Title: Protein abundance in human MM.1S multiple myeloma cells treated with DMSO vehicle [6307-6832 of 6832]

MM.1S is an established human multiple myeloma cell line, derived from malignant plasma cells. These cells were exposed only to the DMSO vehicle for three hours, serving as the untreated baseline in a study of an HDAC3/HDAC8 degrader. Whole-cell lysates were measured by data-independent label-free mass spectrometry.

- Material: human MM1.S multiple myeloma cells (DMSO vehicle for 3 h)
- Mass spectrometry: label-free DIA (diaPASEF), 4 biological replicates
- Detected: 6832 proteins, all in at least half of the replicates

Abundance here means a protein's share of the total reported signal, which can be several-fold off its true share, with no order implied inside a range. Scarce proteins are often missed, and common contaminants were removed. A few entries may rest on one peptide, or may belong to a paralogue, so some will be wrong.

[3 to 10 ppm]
gene	protein name
ABHD4	(Lyso)-N-acylphosphatidylethanolamine lipase
ABRAXAS1	BRCA1-A complex subunit Abraxas 1
ADAM15	Disintegrin and metalloproteinase domain-containing protein 15
AIFM2	Ferroptosis suppressor protein 1
ALAS1	5-aminolevulinate synthase, non-specific, mitochondrial
ALDH7A1	Alpha-aminoadipic semialdehyde dehydrogenase
ALKBH6	Probable RNA/DNA demethylase ALKBH6
ANGEL1	Protein angel homolog 1
ANKS1A	Ankyrin repeat and SAM domain-containing protein 1A
ANLN	Anillin
ARV1	Protein ARV1
BARX2	Homeobox protein BarH-like 2
BCAS3	BCAS3 microtubule associated cell migration factor
BHLHA15	Class A basic helix-loop-helix protein 15
BNIP3L	BCL2/adenovirus E1B 19 kDa protein-interacting protein 3-like
BTBD1	BTB/POZ domain-containing protein 1
BTG2	Protein BTG2
C1orf52	UPF0690 protein C1orf52
CALCOCO1	Calcium-binding and coiled-coil domain-containing protein 1
CAMKK2	Calcium/calmodulin-dependent protein kinase kinase 2
CARD16	Caspase recruitment domain-containing protein 16
CBX6	Chromobox protein homolog 6
CCDC32	Coiled-coil domain-containing protein 32
CCDC69	Coiled-coil domain-containing protein 69
CCL3L1	C-C motif chemokine 3-like 1
CENPU	Centromere protein U
CENPX	Centromere protein X
CEP152	Centrosomal protein of 152 kDa
CEP78	Centrosomal protein of 78 kDa
CFAP36	Cilia- and flagella-associated protein 36
CFAP410	Cilia- and flagella-associated protein 410
CHD1L	Chromodomain-helicase-DNA-binding protein 1-like
CHD3	Chromodomain-helicase-DNA-binding protein 3
CHD8	Chromodomain-helicase-DNA-binding protein 8
CLOCK	Circadian locomoter output cycles protein kaput
CNEP1R1	Nuclear envelope phosphatase-regulatory subunit 1
CNTN1	Contactin-1
COA1	Cytochrome c oxidase assembly factor 1 homolog
CPNE2	Copine-2
CRACD	Capping protein-inhibiting regulator of actin dynamics
CRTC3	CREB-regulated transcription coactivator 3
DCAF5	DDB1- and CUL4-associated factor 5
DIP2A	Disco-interacting protein 2 homolog A
DIPK1A	Divergent protein kinase domain 1A
DNAJB4	DnaJ homolog subfamily B member 4
DNAJC5	DnaJ homolog subfamily C member 5
DTWD1	tRNA-uridine aminocarboxypropyltransferase 1
DVL2	Segment polarity protein dishevelled homolog DVL-2
E2F1	Transcription factor E2F1
ELF2	ETS-related transcription factor Elf-2
EOLA1/EOLA2	Protein EOLA1
EPS8L2	Epidermal growth factor receptor kinase substrate 8-like protein 2
FAAP100	Fanconi anemia core complex-associated protein 100
FAM234A	Protein FAM234A
FCHO1	F-BAR domain only protein 1
FHIP1B	FHF complex subunit HOOK-interacting protein 1B
FIRRM	FIGNL1-interacting regulator of recombination and mitosis
FZD6	Frizzled-6
GAA	Lysosomal alpha-glucosidase
GALNT10	Polypeptide N-acetylgalactosaminyltransferase 10
GALNT6	Polypeptide N-acetylgalactosaminyltransferase 6
GDPGP1	GDP-D-glucose phosphorylase 1
GNG2	Guanine nucleotide-binding protein G(I)/G(S)/G(O) subunit gamma-2
GON7	EKC/KEOPS complex subunit GON7
GPBP1L1	Vasculin-like protein 1
GPD2	Glycerol-3-phosphate dehydrogenase, mitochondrial
HEATR6	HEAT repeat-containing protein 6
HEXIM2	Protein HEXIM2
HMGXB4	HMG domain-containing protein 4
HOOK2	Protein Hook homolog 2
HPS4	BLOC-3 complex member HPS4
ICE2	Little elongation complex subunit 2
IGF1	Insulin-like growth factor 1
ING5	Inhibitor of growth protein 5
INPP5B	Type II inositol 1,4,5-trisphosphate 5-phosphatase
ITGA3	Integrin alpha-3
ITGA6	Integrin alpha-6
ITM2A	Integral membrane protein 2A
KATNB1	Katanin p80 WD40 repeat-containing subunit B1
KDM8	Bifunctional peptidase and arginyl-hydroxylase JMJD5
LARP1B	La-related protein 1B
LRRC14B	Leucine-rich repeat-containing protein 14B
LRRC41	Leucine-rich repeat-containing protein 41
LY96	Lymphocyte antigen 96
MAP3K1	Mitogen-activated protein kinase kinase kinase 1
MAP4K2	Mitogen-activated protein kinase kinase kinase kinase 2
MARCHF6	E3 ubiquitin-protein ligase MARCHF6
MARK3	MAP/microtubule affinity-regulating kinase 3
MBD4	Methyl-CpG-binding domain protein 4
MBNL2	Muscleblind-like protein 2
MDM2	E3 ubiquitin-protein ligase Mdm2
MED13L	Mediator of RNA polymerase II transcription subunit 13-like
MED21	Mediator of RNA polymerase II transcription subunit 21
MEX3C	RNA-binding E3 ubiquitin-protein ligase MEX3C
MEX3D	RNA-binding protein MEX3D
MKNK2	MAP kinase-interacting serine/threonine-protein kinase 2
MRTFA	Myocardin-related transcription factor A
MSRB3	Methionine-R-sulfoxide reductase B3
MTURN	Maturin
MTUS1	Microtubule-associated tumor suppressor 1
MYO9B	Unconventional myosin-IXb
NAA40	N-alpha-acetyltransferase 40
NAAA	N-acylethanolamine-hydrolyzing acid amidase
OCLN	Occludin
ODF2	Outer dense fiber protein 2
OGFOD2	2-oxoglutarate and iron-dependent oxygenase domain-containing protein 2
PDP1	[Pyruvate dehydrogenase [acetyl-transferring]]-phosphatase 1, mitochondrial
PDP2	[Pyruvate dehydrogenase [acetyl-transferring]]-phosphatase 2, mitochondrial
PDSS1	All trans-polyprenyl-diphosphate synthase PDSS1
PHF19	PHD finger protein 19
PIGQ	Phosphatidylinositol N-acetylglucosaminyltransferase subunit Q
PITX1	Pituitary homeobox 1
PKP4/CTNND2	Plakophilin-4
PLEKHM2	Pleckstrin homology domain-containing family M member 2
PMS1	PMS1 protein homolog 1
POLR1H	DNA-directed RNA polymerase I subunit RPA12
POT1	Protection of telomeres protein 1
PRMT9	Protein arginine N-methyltransferase 9
PRR12	Proline-rich protein 12
PTDSS2	Phosphatidylserine synthase 2
PTER	N-acetyltaurine hydrolase
PTP4A1	Protein tyrosine phosphatase type IVA 1
PUS10	tRNA pseudouridine synthase Pus10
R3HCC1L	Coiled-coil domain-containing protein R3HCC1L
RAB12	Ras-related protein Rab-12
RBBP8	DNA endonuclease RBBP8
RBL1	Retinoblastoma-like protein 1
RELL1	RELT-like protein 1
RERE	Arginine-glutamic acid dipeptide repeats protein
RFXANK	DNA-binding protein RFXANK
RGPD1/RGPD2	RANBP2-like and GRIP domain-containing protein 1
RGS3	Regulator of G-protein signaling 3
RHPN2	Rhophilin-2
RIDA	2-iminobutanoate/2-iminopropanoate deaminase
RMI1	RecQ-mediated genome instability protein 1
RNF139	E3 ubiquitin-protein ligase RNF139
RNF41	E3 ubiquitin-protein ligase NRDP1
RPP38	Ribonuclease P protein subunit p38
RRM2B	Ribonucleoside-diphosphate reductase subunit M2 B
RWDD2B	RWD domain-containing protein 2B
SAMD4B	Protein Smaug homolog 2
SASS6	Spindle assembly abnormal protein 6 homolog
SENP8	Sentrin-specific protease 8
SHFL	Shiftless antiviral inhibitor of ribosomal frameshifting protein
SHROOM1	Protein Shroom1
SHROOM3	Protein Shroom3
SKP2	S-phase kinase-associated protein 2
SLC4A7	Sodium bicarbonate cotransporter 3
SLC9A1	Sodium/hydrogen exchanger 1
SMIM19	Small integral membrane protein 19
SNRNP48	U11/U12 small nuclear ribonucleoprotein 48 kDa protein
SPARC	SPARC
SPINT2	Kunitz-type protease inhibitor 2
SRRD	SRR1-like protein
SSBP3	Single-stranded DNA-binding protein 3
STIM2	Stromal interaction molecule 2
SUPT20H	Transcription factor SPT20 homolog
TAB3	TGF-beta-activated kinase 1 and MAP3K7-binding protein 3
TAF2	Transcription initiation factor TFIID subunit 2
TATDN3	Deoxyribonuclease TATDN3
TM2D3	TM2 domain-containing protein 3
TNFAIP1	BTB/POZ domain-containing adapter for CUL3-mediated RhoA degradation protein 2
TPK1	Thiamine pyrophosphokinase 1
TPRA1	Transmembrane protein adipocyte-associated 1
TRERF1	Transcriptional-regulating factor 1
TRIM5	Tripartite motif-containing protein 5
TRIO	Triple functional domain protein
TSPAN33	Tetraspanin-33
TUBGCP5	Gamma-tubulin complex component 5
TVP23C/TVP23B	Golgi apparatus membrane protein TVP23 homolog C
TYK2	Non-receptor tyrosine-protein kinase TYK2
UBN1	Ubinuclein-1
UBOX5	RING finger protein 37
UMAD1	UBAP1-MVB12-associated (UMA)-domain containing protein 1
VCF1	Protein VCF1
WDR54	WD repeat-containing protein 54
ZBED1	E3 SUMO-protein ligase ZBED1
ZBTB1	Zinc finger and BTB domain-containing protein 1
ZC2HC1A	Zinc finger C2HC domain-containing protein 1A
ZDHHC21	Palmitoyltransferase ZDHHC21
ZFP64	Zinc finger protein 64
ZHX3	Zinc fingers and homeoboxes protein 3
ZNF131	Zinc finger protein 131
ZNF280C	Zinc finger protein 280C
ZNHIT1	Zinc finger HIT domain-containing protein 1
ZRSR2	U2 small nuclear ribonucleoprotein auxiliary factor 35 kDa subunit-related protein 2

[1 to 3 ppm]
symbol	protein name
ABAT	4-aminobutyrate aminotransferase, mitochondrial
ABCC10	ATP-binding cassette sub-family C member 10
ADAM9	Disintegrin and metalloproteinase domain-containing protein 9
ADCY3	Adenylate cyclase type 3
AEBP2	Zinc finger protein AEBP2
AFF4	AF4/FMR2 family member 4
AGGF1	Angiogenic factor with G patch and FHA domains 1
AIRIM	AFG2-interacting ribosome maturation factor
AKAP10	A-kinase anchor protein 10, mitochondrial
AKT3	RAC-gamma serine/threonine-protein kinase
ALKBH1	Nucleic acid dioxygenase ALKBH1
ANAPC11	Anaphase-promoting complex subunit 11
ANKMY2	Ankyrin repeat and MYND domain-containing protein 2
ANKRD13D	Ankyrin repeat domain-containing protein 13D
ANKRD27	Ankyrin repeat domain-containing protein 27
AP4E1	AP-4 complex subunit epsilon-1
AP5B1	AP-5 complex subunit beta-1
AP5M1	AP-5 complex subunit mu-1
AP5S1	AP-5 complex subunit sigma-1
APEX2	DNA-(apurinic or apyrimidinic site) endonuclease 2
APLF	Aprataxin and PNK-like factor
APOL1	Apolipoprotein L1
ARHGEF11	Rho guanine nucleotide exchange factor 11
ARMC7	Armadillo repeat-containing protein 7
ATP11A	Phospholipid-transporting ATPase IH
ATP5PF	ATP synthase peripheral stalk subunit F6, mitochondrial
ATXN7	Ataxin-7
AZI2	5-azacytidine-induced protein 2
BCL9	B-cell CLL/lymphoma 9 protein
BHLHE41	Class E basic helix-loop-helix protein 41
BIRC3	Baculoviral IAP repeat-containing protein 3
BRCA1	Breast cancer type 1 susceptibility protein
C22orf39	Synaptic plasticity regulator PANTS
C6orf136	Uncharacterized protein C6orf136
CAMSAP1	Calmodulin-regulated spectrin-associated protein 1
CAMSAP2	Calmodulin-regulated spectrin-associated protein 2
CCDC59	Thyroid transcription factor 1-associated protein 26
CCDC77	Coiled-coil domain-containing protein 77
CCDC82	Coiled-coil domain-containing protein 82
CCDC90B	Coiled-coil domain-containing protein 90B, mitochondrial
CCDC91	Coiled-coil domain-containing protein 91
CCSER2	Serine-rich coiled-coil domain-containing protein 2
CD99	CD99 antigen
CDAN1	Codanin-1
CDKN1B	Cyclin-dependent kinase inhibitor 1B
CDKN2AIPNL	CDKN2AIP N-terminal-like protein
CEBPG	CCAAT/enhancer-binding protein gamma
CENPO	Centromere protein O
CENPP	Centromere protein P
CEP128	Centrosomal protein of 128 kDa
CERK	Ceramide kinase
CHPF	Chondroitin sulfate synthase 2
CHTF8	Chromosome transmission fidelity protein 8 homolog
CKAP2L	Cytoskeleton-associated protein 2-like
CLCC1	Chloride channel CLIC-like protein 1
CLMN	Calmin
CNTROB	Centrobin
CR2	Complement receptor type 2
CTBS	Di-N-acetylchitobiase
CTNNAL1	Alpha-catulin
CXCR3	C-X-C chemokine receptor type 3
CXCR4	C-X-C chemokine receptor type 4
DCAF10	DDB1- and CUL4-associated factor 10
DENND4B	DENN domain-containing protein 4B
DHX32	Putative pre-mRNA-splicing factor ATP-dependent RNA helicase DHX32
DNASE1L1	Deoxyribonuclease-1-like 1
DNMBP	Dynamin-binding protein
DUSP14	Dual specificity protein phosphatase 14
DYNC2I2	Cytoplasmic dynein 2 intermediate chain 2
DYNLT1	Dynein light chain Tctex-type 1
E2F8	Transcription factor E2F8
EHBP1	EH domain-binding protein 1
ENPP1	Ectonucleotide pyrophosphatase/phosphodiesterase family member 1
EP400P1	Putative EP400-like protein
EPC2	Enhancer of polycomb homolog 2
ERG28	Ergosterol biosynthetic protein 28 homolog
ESCO2	N-acetyltransferase ESCO2
ETFBKMT	Electron transfer flavoprotein beta subunit lysine methyltransferase
FADS1	Acyl-CoA (8-3)-desaturase
FAM219A	Protein FAM219A
FAM222B	Protein FAM222B
FANCG	Fanconi anemia group G protein
FARP1	FERM, ARHGEF and pleckstrin domain-containing protein 1
FBXL8	F-box/LRR-repeat protein 8
FBXO11	F-box only protein 11
FBXO6	F-box only protein 6
FCHSD1	F-BAR and double SH3 domains protein 1
FEM1A	Protein fem-1 homolog A
FMN1	Formin-1
FMO4	Dimethylaniline monooxygenase [N-oxide-forming] 4
FOXO1	Forkhead box protein O1
FOXP4	Forkhead box protein P4
FRMD6	FERM domain-containing protein 6
FSD1L	FSD1-like protein
FYTTD1	UAP56-interacting factor
GCAT	2-amino-3-ketobutyrate coenzyme A ligase, mitochondrial
GDPD1	Lysophospholipase D GDPD1
GLT8D1	Glycosyltransferase 8 domain-containing protein 1
GOLGA5	Golgin subfamily A member 5
GON4L	GON-4-like protein
GPRC5D	G-protein coupled receptor family C group 5 member D
GRAMD4	GRAM domain-containing protein 4
GRB7	Growth factor receptor-bound protein 7
GSTM4	Glutathione S-transferase Mu 4
GTF2H4	General transcription factor IIH subunit 4
GTF3A	Transcription factor IIIA
HAUS1	HAUS augmin-like complex subunit 1
HBP1	HMG box-containing protein 1
HDAC9	Histone deacetylase 9
HECW1	E3 ubiquitin-protein ligase HECW1
HELZ2	3'-5' exoribonuclease HELZ2
HERC2	E3 ubiquitin-protein ligase HERC2
HIVEP1	Zinc finger protein 40
HNRNPA1L2	Heterogeneous nuclear ribonucleoprotein A1-like 2
HROB	Homologous recombination OB-fold protein
HTD2	Hydroxyacyl-thioester dehydratase type 2, mitochondrial
IBTK	Inhibitor of Bruton tyrosine kinase
IDS	Iduronate 2-sulfatase
IGFBP7	Insulin-like growth factor-binding protein 7
INF2	Inverted formin-2
ING2	Inhibitor of growth protein 2
INO80D	INO80 complex subunit D
IQGAP3	Ras GTPase-activating-like protein IQGAP3
IRS1	Insulin receptor substrate 1
IRS2	Insulin receptor substrate 2
ITGB3BP	Centromere protein R
ITGB4	Integrin beta-4
JMJD4	2-oxoglutarate and iron-dependent oxygenase JMJD4
JMY	Junction-mediating and -regulatory protein
KAT6A	Histone acetyltransferase KAT6A
KDELR2	ER lumen protein-retaining receptor 2
KDM1B	Lysine-specific histone demethylase 2
KDM4C	Lysine-specific demethylase 4C
KIAA0513	Uncharacterized protein KIAA0513
KIF18A	Kinesin-like protein KIF18A
KLHL7	Kelch-like protein 7
KMT2D	Histone-lysine N-methyltransferase 2D
KMT2E	Inactive histone-lysine N-methyltransferase 2E
L3MBTL3	Lethal(3)malignant brain tumor-like protein 3
LEPROT	Leptin receptor gene-related protein
LHPP	Phospholysine phosphohistidine inorganic pyrophosphate phosphatase
LMBR1	Limb region 1 protein homolog
LPP	Lipoma-preferred partner
LRIF1	Ligand-dependent nuclear receptor-interacting factor 1
LRIG1	Leucine-rich repeats and immunoglobulin-like domains protein 1
LRP8	Low-density lipoprotein receptor-related protein 8
MAP9	Microtubule-associated protein 9
MAPT	Microtubule-associated protein tau
MEAK7	MTOR-associated protein MEAK7
MECP2	Methyl-CpG-binding protein 2
MED13	Mediator of RNA polymerase II transcription subunit 13
MMAA	Methylmalonic aciduria type A protein, mitochondrial
MT-ATP8	ATP synthase F(0) complex subunit 8
MT2A/MT1E/MT1G/…	Metallothionein-2
MTF1	Metal regulatory transcription factor 1
MTFMT	Methionyl-tRNA formyltransferase, mitochondrial
MVB12B	Multivesicular body subunit 12B
MYO19	Unconventional myosin-XIX
N4BP2L1	NEDD4-binding protein 2-like 1
NBR1	Next to BRCA1 gene 1 protein
NCOA7	Nuclear receptor coactivator 7
NECTIN3	Nectin-3
NEMF	Ribosome quality control complex subunit NEMF
NLRX1	NLR family member X1
NOS1AP	Carboxyl-terminal PDZ ligand of neuronal nitric oxide synthase protein
NPAT	Protein NPAT
NQO1	NAD(P)H dehydrogenase [quinone] 1
NRDE2	Nuclear exosome regulator NRDE2
NTAQ1	Protein N-terminal glutamine amidohydrolase
NUFIP1	FMR1-interacting protein NUFIP1
NUGGC	Nuclear GTPase SLIP-GC
OCC1	Overexpressed in colon carcinoma 1 protein
OFD1	Centriole and centriolar satellite protein OFD1
OSBPL7	Oxysterol-binding protein-related protein 7
P2RX1	P2X purinoceptor 1
PALS1	Protein PALS1
PANX1	Pannexin-1
PARP16	Protein mono-ADP-ribosyltransferase PARP16
PARVG	Gamma-parvin
PCGF5	Polycomb group RING finger protein 5
PIK3CB	Phosphatidylinositol 4,5-bisphosphate 3-kinase catalytic subunit beta isoform
PLA2G12A	Group XIIA secretory phospholipase A2
PLEKHA8	Pleckstrin homology domain-containing family A member 8
PNPLA2	Patatin-like phospholipase domain-containing protein 2
POGLUT3	Protein O-glucosyltransferase 3
POLG2	DNA polymerase subunit gamma-2
PRKAB2	5'-AMP-activated protein kinase subunit beta-2
PSEN2	Presenilin-2
PTGR2	Prostaglandin reductase 2
PTPN9	Tyrosine-protein phosphatase non-receptor type 9
PTPRK	Receptor-type tyrosine-protein phosphatase kappa
RAB11A	Ras-related protein Rab-11A
RASSF7	Ras association domain-containing protein 7
RELCH	RAB11-binding protein RELCH
RFFL	E3 ubiquitin-protein ligase rififylin
RHOQ	Rho-related GTP-binding protein RhoQ
RIPOR1	Rho family-interacting cell polarization regulator 1
RLIM	E3 ubiquitin-protein ligase RLIM
RNF10	E3 ubiquitin-protein ligase RNF10
RNF138	E3 ubiquitin-protein ligase RNF138
RNF146	E3 ubiquitin-protein ligase RNF146
RNF34	E3 ubiquitin-protein ligase RNF34
RPAP2	Putative RNA polymerase II subunit B1 CTD phosphatase RPAP2
RSBN1	Lysine-specific demethylase 9
RSPRY1	RING finger and SPRY domain-containing protein 1
SDCCAG8	Serologically defined colon cancer antigen 8
SDR39U1	Epimerase family protein SDR39U1
SELL	L-selectin
SENP2	Sentrin-specific protease 2
SENP5	Sentrin-specific protease 5
SIDT2	SID1 transmembrane family member 2
SMG6	Telomerase-binding protein EST1A
SMTN	Smoothelin
SMUG1	Single-strand selective monofunctional uracil DNA glycosylase
SNAPC4	snRNA-activating protein complex subunit 4
SNCAIP	Synphilin-1
SOX2	Transcription factor SOX-2
SREK1IP1	Protein SREK1IP1
SSH1	Protein phosphatase Slingshot homolog 1
STX11	Syntaxin-11
SULT1A1	Sulfotransferase 1A1
SUPT3H	Transcription initiation protein SPT3 homolog
SVIL	Supervillin
SYS1	Protein SYS1 homolog
TAF6L	TAF6-like RNA polymerase II p300/CBP-associated factor-associated factor 65 kDa subunit 6L
TAFAZZIN	Tafazzin
TBC1D2B	TBC1 domain family member 2B
TCF12	Transcription factor 12
TEPSIN	AP-4 complex accessory subunit Tepsin
TEX261	Protein TEX261
THAP12	52 kDa repressor of the inhibitor of the protein kinase
THAP4	Peroxynitrite isomerase THAP4
TLCD1	TLC domain-containing protein 1
TLR7	Toll-like receptor 7
TMEM131	Transmembrane protein 131
TMEM161B	Transmembrane protein 161B
TMEM175	Endosomal/lysosomal proton channel TMEM175
TMEM186	Transmembrane protein 186
TMEM208	Transmembrane protein 208
TMEM237	Transmembrane protein 237
TPBG	Trophoblast glycoprotein
TPCN1	Two pore channel protein 1
TRAF3IP2	E3 ubiquitin ligase TRAF3IP2
TRAF5	TNF receptor-associated factor 5
TRIM8	E3 ubiquitin-protein ligase TRIM8
TRMT13	tRNA:m(4)X modification enzyme TRM13 homolog
TRMT5	tRNA (guanine(37)-N(1))-methyltransferase
TTC12	Tetratricopeptide repeat protein 12
TUT4	Terminal uridylyltransferase 4
UBXN8	UBX domain-containing protein 8
UNC119	Protein unc-119 homolog A
USP25	Ubiquitin carboxyl-terminal hydrolase 25
USP42	Ubiquitin carboxyl-terminal hydrolase 42
VDR	Vitamin D3 receptor
WASHC2C	WASH complex subunit 2C
XPC	DNA repair protein complementing XP-C cells
ZBTB33	Transcriptional regulator Kaiso
ZBTB7B	Zinc finger and BTB domain-containing protein 7B
ZBTB9	Zinc finger and BTB domain-containing protein 9
ZCCHC7	Zinc finger CCHC domain-containing protein 7
ZDBF2	DBF4-type zinc finger-containing protein 2
ZDHHC18	Palmitoyltransferase ZDHHC18
ZDHHC20	Palmitoyltransferase ZDHHC20
ZFX	Zinc finger X-chromosomal protein
ZMAT5	Zinc finger matrin-type protein 5
ZNF195	Zinc finger protein 195
ZNF277	Zinc finger protein 277
ZNF280D	Zinc finger protein 280D
ZNF296	Zinc finger protein 296
ZNF414	Zinc finger protein 414
ZNF521	Zinc finger protein 521
ZNF654	Zinc finger protein 654

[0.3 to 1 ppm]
gene name	protein name
ANXA1	Annexin A1
AP1AR	AP-1 complex-associated regulatory protein
ARHGAP31	Rho GTPase-activating protein 31
BTK	Tyrosine-protein kinase BTK
C9orf85	Uncharacterized protein C9orf85
CCDC85C	Coiled-coil domain-containing protein 85C
CFAP97	Cilia- and flagella-associated protein 97
CSPP1	Centrosome and spindle pole-associated protein 1
DFFB	DNA fragmentation factor subunit beta
DNAAF2	Protein kintoun
DYNC1I1	Cytoplasmic dynein 1 intermediate chain 1
EEIG1	Early estrogen-induced gene 1 protein
FAM174A	Membrane protein FAM174A
FAM210B	Protein FAM210B, mitochondrial
FAM83D	Protein FAM83D
FBXL4	F-box/LRR-repeat protein 4
FBXO21	F-box only protein 21
FUT8	Alpha-(1,6)-fucosyltransferase
FYCO1	FYVE and coiled-coil domain-containing protein 1
GBP7/GBP4	Guanylate-binding protein 7
GJA1	Gap junction alpha-1 protein
GNG10/DNAJC25	Guanine nucleotide-binding protein G(I)/G(S)/G(O) subunit gamma-10
GOLGA1	Golgin subfamily A member 1
HID1	Protein HID1
HSPA12A	Heat shock 70 kDa protein 12A
ICA1	Islet cell autoantigen 1
ICE1	Little elongation complex subunit 1
INAFM2	Putative transmembrane protein INAFM2
JADE2	E3 ubiquitin-protein ligase Jade-2
KIF1C	Kinesin-like protein KIF1C
LCMT2	tRNA wybutosine-synthesizing protein 4
LCOR	Ligand-dependent corepressor
LCORL	Ligand-dependent nuclear receptor corepressor-like protein
LEFTY2	Left-right determination factor 2
NAIF1	Nuclear apoptosis-inducing factor 1
NAV2	Neuron navigator 2
NEK1	Serine/threonine-protein kinase Nek1
PAG1	Phosphoprotein associated with glycosphingolipid-enriched microdomains 1
PARP12	Protein mono-ADP-ribosyltransferase PARP12
PHAF1	Phagosome assembly factor 1
PHF12	PHD finger protein 12
PPDPF	Pancreatic progenitor cell differentiation and proliferation factor
QSER1	Glutamine and serine-rich protein 1
SECISBP2	Selenocysteine insertion sequence-binding protein 2
SH3GL2	Endophilin-A1
SIPA1L1	Signal-induced proliferation-associated 1-like protein 1
SMPD2	Sphingomyelin phosphodiesterase 2
SPRED2	Sprouty-related, EVH1 domain-containing protein 2
SS18L1	Calcium-responsive transactivator
SZT2	KICSTOR complex protein SZT2
TADA2A	Transcriptional adapter 2-alpha
TATDN2	3'-5' RNA nuclease TATDN2
TBC1D14	TBC1 domain family member 14
TDRD7	Tudor domain-containing protein 7
TERF1	Telomeric repeat-binding factor 1
TMEM135	Transmembrane protein 135
TMEM39B	Transmembrane protein 39B
TRIM44	Tripartite motif-containing protein 44
VPS54	Vacuolar protein sorting-associated protein 54
ZHX1	Zinc fingers and homeoboxes protein 1
ZNF510	Zinc finger protein 510

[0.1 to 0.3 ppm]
gene	name
DAB2	Disabled homolog 2
KLF16	Krueppel-like factor 16
PER2	Period circadian protein homolog 2
TNFRSF1A	Tumor necrosis factor receptor superfamily member 1A
ZFAND3	AN1-type zinc finger protein 3

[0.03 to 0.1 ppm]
gene	description
FHL2	Four and a half LIM domains protein 2

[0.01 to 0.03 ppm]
gene	description
DPP10	Inactive dipeptidyl peptidase 10